# Ldsdh1 (Short-chain dehydrogenase/reductase 3), Drosophila melanogaster

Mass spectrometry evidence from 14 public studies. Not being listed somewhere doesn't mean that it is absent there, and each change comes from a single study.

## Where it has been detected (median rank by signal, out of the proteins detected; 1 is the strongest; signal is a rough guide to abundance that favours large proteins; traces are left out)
prepupa: no. 440 of 6900 (1 study)
larva: no. 530 of 5100 (2 studies, 340 to 710)
head: no. 540 of 5300 (3 studies, 280 to 1200)
whole body: no. 600 of 4300 (2 studies, 440 to 750)
female reproductive tract: no. 370 of 1700 (1 study)
midgut: no. 400 of 1400 (3 studies, 270 to 440)
flight muscle: no. 1100 of 2200 (1 study)
testis: no. 2100 of 5700 (1 study)

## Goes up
whole third instar Drosophila melanogaster larvae; heterozygous atg2 mutation vs mtDNA mutator alone: 1.5× (n=4)
whole third instar Drosophila melanogaster larvae; heterozygous dilp1 mutation vs mtDNA mutator alone: 1.6× (n=4)

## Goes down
fat body of third instar Drosophila melanogaster larvae; POLγ exonuclease-deficient mtDNA mutator vs tamas wild-type control: 1.8× (n=4)
dissected guts of adult female Drosophila melanogaster; P. entomophila infection (16 h) vs uninfected: 1.5× (n=5)
indirect flight muscles of adult Drosophila melanogaster; salm knockdown vs wild type: 1.8× (n=2)

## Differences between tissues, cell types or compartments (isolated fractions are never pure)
Drosophila melanogaster; jump muscle vs flight muscle: 2× lower (n=2)